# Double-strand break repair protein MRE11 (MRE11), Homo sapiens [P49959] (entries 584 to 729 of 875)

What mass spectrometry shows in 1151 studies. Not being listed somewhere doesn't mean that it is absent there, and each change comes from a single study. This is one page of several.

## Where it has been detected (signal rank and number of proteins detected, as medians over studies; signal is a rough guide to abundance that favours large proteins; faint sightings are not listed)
- AMO-1 cells	rank 2100 of 3900 (2 studies, 1600 to 2600)
- skeletal muscle	rank 2100 of 3800 (2 studies, 1100 to 3100)
- intrahepatic cholangiocarcinoma cell lines	rank 1700 of 2700 (1 study)
- CCRF-CEM cells	rank 2000 of 3600 (1 study)
- OV231 cells	rank 2900 of 7200 (1 study)
- melanoma tumor	rank 1800 of 2700 (1 study)
- liver endothelial cells	rank 3100 of 8400 (1 study)
- skin mast cells	rank 1800 of 2900 (1 study)
- colorectal adenoma	rank 2500 of 5200 (2 studies, 2400 to 2500)
- epidermis of skin equivalent	rank 2100 of 3700 (1 study)
- induced hepatocytes	rank 2600 of 5900 (1 study)
- MOLT-16 cells	rank 2000 of 3400 (1 study)
- kidney	rank 2200 of 4200 (4 studies, 1400 to 2900)
- iPSC-derived cardioids	rank 2300 of 4600 (1 study)
- endothelial colony forming cells	rank 3200 of 8300 (1 study)
- HPDE cells	rank 1800 of 2500 (1 study)
- PEER cells	rank 2000 of 3400 (1 study)
- colon mucosa	rank 2400 of 4600 (2 studies, 2100 to 2600)
- RKO cells	rank 2900 of 7000 (5 studies, 1900 to 3300)
- mammary xenograft tumor (Homo sapiens with Mus musculus)	rank 3100 of 8100 (1 study)
- skin	rank 2300 of 4200 (6 studies, 1500 to 2900)
- prefrontal cortex	rank 3200 of 8500 (1 study)
- transplanted colon organoids	rank 2400 of 4700 (1 study)
- intestinal epithelial cell monolayers	rank 2600 of 5500 (1 study)
- white matter	rank 2900 of 6900 (1 study)
- blood platelets	rank 2300 of 4100 (1 study)
- HMEC-1 cells	rank 2100 of 3300 (1 study)
- monocyte-derived macrophages	rank 2700 of 5800 (5 studies, 2000 to 3000)
- frontal lobe	rank 1900 of 2900 (1 study)
- hepatocytes	rank 2300 of 4200 (4 studies, 1400 to 2900)
- olfactory neuroepithelial cells	rank 2000 of 2900 (1 study)
- low-grade serous ovarian cancer cells	rank 2100 of 3400 (1 study)
- neutrophils	rank 2100 of 3200 (3 studies, 1500 to 2100)
- HSB-2 cells	rank 2100 of 3300 (1 study)
- head and neck squamous cell carcinoma tumor	rank 3500 of 9200 (1 study)
- IMR-90 cells	rank 3200 of 7500 (1 study)
- jejunal enteroids	rank 3000 of 6700 (1 study)
- bronchial epithelial cells (Homo sapiens with Severe acute respiratory syndrome-related coronavirus)	rank 2700 of 5400 (1 study)
- THP-1 cells (Homo sapiens with Mycobacterium marinum)	rank 2000 of 3100 (1 study)
- skeletal muscle myotubes	rank 2100 of 3300 (1 study)
- HK-2 cells	rank 2500 of 4600 (2 studies, 2100 to 3000)
- HPB-ALL cells	rank 2100 of 3200 (1 study)
- teratoma	rank 2200 of 3400 (1 study)
- blood outgrowth endothelial cells	rank 3400 of 8300 (1 study)
- intestinal organoid monolayers (Homo sapiens with microbial community)	rank 3000 of 6300 (1 study)
- SK-MEL-147 cells	rank 3300 of 8000 (1 study)
- urinary bladder	rank 2500 of 4600 (1 study)
- aortic smooth muscle cells	rank 2700 of 5300 (1 study)
- brain organoids (Homo sapiens with Oropouche virus)	rank 2700 of 5200 (1 study)
- olfactory mucosa	rank 2200 of 3300 (1 study)
- bronchial epithelial cells	rank 2500 of 4600 (2 studies, 2400 to 2700)
- NBL-S cells	rank 2400 of 3900 (1 study)
- HEK293T cells (Homo sapiens with Severe acute respiratory syndrome coronavirus 2)	rank 2700 of 5200 (1 study)
- 143B cells	rank 2600 of 4500 (1 study)
- hepatic stellate cells	rank 3100 of 6400 (1 study)
- bronchial epithelial cells (Homo sapiens with Severe acute respiratory syndrome coronavirus 2)	rank 2800 of 5400 (1 study)
- LPS141 cells	rank 3200 of 6600 (1 study)
- proximal tubular epithelial cells	rank 3100 of 6400 (1 study)
- 2102Ep cells	rank 2200 of 3200 (1 study)
- OMM2.5 cells	rank 2200 of 3400 (1 study)
- macrophages	rank 2400 of 3900 (1 study)
- HFF cells infected with parasites (Toxoplasma gondii with Homo sapiens)	rank 2500 of 4000 (1 study)
- HGEK-16 gingival keratinocytes (Homo sapiens with Aggregatibacter aphrophilus)	rank 2200 of 3300 (1 study)
- femoral artery	rank 2400 of 3600 (1 study)
- NLF cells	rank 2400 of 3600 (1 study)
- left atrium	rank 2900 of 5300 (1 study)
- bone marrow mesenchymal stem cells	rank 2500 of 4000 (1 study)
- spleen	rank 2300 of 3200 (1 study)
- ileum	rank 2400 of 3500 (1 study)
- monocyte-derived mature dendritic cells	rank 2500 of 3800 (1 study)
- dentate gyrus	rank 2800 of 4900 (1 study)
- right atrium	rank 3000 of 5300 (1 study)
- microglia	rank 3500 of 7200 (1 study)
- kidney tubules	rank 2900 of 5000 (1 study)
- KM12SM cells	rank 3400 of 6700 (1 study)
- bile duct	rank 2800 of 4600 (1 study)
- GSC456 glioblastoma stem cells	rank 3500 of 7000 (1 study)
- iPSC-derived midbrain dopaminergic neurons	rank 3500 of 6800 (2 studies, 3500 to 3600)
- HCT116 cells	rank 3600 of 7300 (12 studies, middle half 3300 to 4200)
- patient-derived glioblastoma cells	rank 2800 of 4100 (1 study)
- myocardium	rank 3400 of 6000 (1 study)
- hippocampus	rank 2800 of 4100 (1 study)
- thoracic aorta	rank 3700 of 6800 (1 study)
- K029A cells	rank 3700 of 6600 (1 study)
- KM12C cells	rank 3800 of 6800 (1 study)
- colon cancer cells	rank 3600 of 6100 (1 study)
- SK-MEL-2 cells	rank 3900 of 6600 (1 study)
- colon goblet cells	rank 4000 of 6800 (1 study)
- blastocyst	rank 3800 of 5800 (1 study)
- 2-cell embryo	rank 4100 of 6100 (1 study)
- LS174T cells	rank 4200 of 6000 (1 study)

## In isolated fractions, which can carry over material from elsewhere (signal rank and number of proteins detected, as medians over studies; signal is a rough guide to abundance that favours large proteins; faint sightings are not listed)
- HEK293 cells, chromatin	rank 340 of 4500 (1 study)
- fibroblasts, nucleus (Homo sapiens with Murine respirovirus)	rank 430 of 6600 (1 study)
- fibroblasts, nucleus	rank 440 of 6600 (1 study)
- Huh7 cells, nucleus	rank 390 of 4200 (1 study)
- RPE1 cells, DNA-protein cross-links	rank 310 of 2200 (1 study)
- BEAS-2B cells, nucleus	rank 400 of 3600 (1 study)
- Jurkat cells, nucleus	rank 310 of 1900 (1 study)
- HAP1 cells, nucleus	rank 430 of 2400 (1 study)
- HEK293F cells, nucleus	rank 640 of 5100 (1 study)
- HEK293 cells, nucleoplasm	rank 570 of 3700 (2 studies, 510 to 620)
- HEK293 cells, Sarkosyl-soluble fraction	rank 580 of 3300 (1 study)
- MDA-MB-231 cells, nucleus	rank 700 of 4600 (1 study)
- keratinocytes, integrin adhesion complexes	rank 400 of 1500 (1 study)
- SU-DHL-5 cells, chromatin	rank 620 of 3400 (1 study)
- HL-60 cells, nucleus	rank 480 of 1900 (1 study)
- ARH-77 cells, cell surface	rank 620 of 2500 (1 study)
- KBM-7 cells, chromatin	rank 700 of 3200 (1 study)
- LAPC-4 cells, extracellular vesicles	rank 940 of 5600 (1 study)
- naive pluripotent stem cells, chromatin	rank 1000 of 5600 (1 study)
- foreskin fibroblasts, nucleus	rank 910 of 4500 (1 study)
- engineered vascular tissue, ECM-enriched extract (guanidine)	rank 1300 of 7800 (1 study)
- HEK293T cells, mitochondria	rank 750 of 2800 (1 study)
- U2OS cells, nucleus	rank 840 of 3100 (1 study)
- SW480 cells, culture medium	rank 1200 of 5100 (1 study)
- colorectal cancer cell lines, culture medium	rank 1100 of 4100 (1 study)
- HEK293 cells, mitochondria	rank 1400 of 6900 (3 studies, 1200 to 1600)
- K562 cells, NP-40-soluble fraction	rank 1300 of 5400 (1 study)
- HEK293F cells, cytoplasm	rank 1300 of 5700 (1 study)
- HEK293T cells, REEP5-positive ER membrane vesicles	rank 1100 of 3700 (1 study)
- pancreatic cancer cell lines, culture medium	rank 1200 of 4100 (1 study)
- HEK293 cells, soluble fraction	rank 1200 of 4300 (1 study)
- glioblastoma cells, mitochondria-associated membranes	rank 1600 of 7500 (1 study)
- lung cancer cell lines, culture medium	rank 1200 of 4100 (1 study)
- IMR-90 cells, insoluble fraction	rank 1700 of 7300 (1 study)
- LS1034 cells, culture medium	rank 1600 of 5700 (1 study)
- iPSC-derived cardiac fibroblast matrix, decellularized extracellular matrix	rank 1700 of 5700 (1 study)

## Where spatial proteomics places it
- nucleus	U2OS cells, NCI-H1568 cells, NCI-H1975 cells, NCI-H2009 cells, NCI-H727 cells, Flp-In 293 cells, liver, HEK293 cells, SGBS adipocytes, SGBS preadipocytes, CFBE41o- cells

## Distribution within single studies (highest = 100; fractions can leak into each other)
- T47D cells 100, HCC38 cells 82, BT-20 cells 78, SUM149PT cells 70, down to MDA-MB-157 cells 53
- HT-29 cells 100, induced pluripotent stem cells 49, RKO cells 32
- ME-1 cells 100, ML-2 cells 89, KG-1a cells 88, EOL-1 cells 83, down to U-937 cells 30
- SK-MEL-1 cells 100, RPMI-7951 cells 95, A375 cells 80, SK-MEL-3 cells 69, down to G-361 cells 50
- SU.86.86 cells 100, COR-L24 cells 51, KYSE-270 cells 47, TT cells 43
- HEK293T cells 100, CAL-33 cells 80, Jurkat cells 62, SK-N-AS cells 35
- HEK293T cells 100, RPE1 cells 55, U2OS cells 53, HCT116 cells 17
- SNU-182 cells 100, HLE cells 96, HuH-1 cells 89, PLC/PRF/5 cells 88, down to Huh7 cells 48
- K562 cells 100, NCI-H1975 cells 74, BLM cells 71, NCI-H2030 cells 56, down to Jurkat cells 19
- PANC-1 cells 100, Panc 10.05 cells 79, AsPC-1 cells 63, MIA PaCa-2 cells 43, down to HPAC cells 32
- SNU-182 cells 100, HLE cells 97, HuH-1 cells 90, PLC/PRF/5 cells 88, down to Huh7 cells 49
- GIN31 cells 100, GIN28 cells 94, GIN8 cells 81, astrocytes 23
- OVSAHO cells 100, KURAMOCHI cells 87, SK-OV-3 cells 69, CaOV3 cells 68, down to IGROV1 cells 18
- fractions of MDA-MB-231 cells: small extracellular vesicles 100, large extracellular vesicles 37, blebbisomes 29, motile vesicles 14

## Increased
- HNF4A DNA-binding domain deletion vs wild type, at day 9 [hepatic progenitor cells (day 9 of differentiation) derived from human embryonic stem cells]: 1.9× (n=4)
- HNF4A DNA-binding domain deletion vs wild type, at day 16 [immature hepatocytes (day 16 of differentiation) derived from human embryonic stem cells]: 1.7× (n=4)
- day 1 vs day 0 of neuronal differentiation [H9 human embryonic stem cells differentiating into induced neurons by NGN2 induction]: 1.5× (n=2)
- day 2 vs day 0 of neuronal differentiation [H9 human embryonic stem cells differentiating into induced neurons by NGN2 induction]: 1.5× (n=2)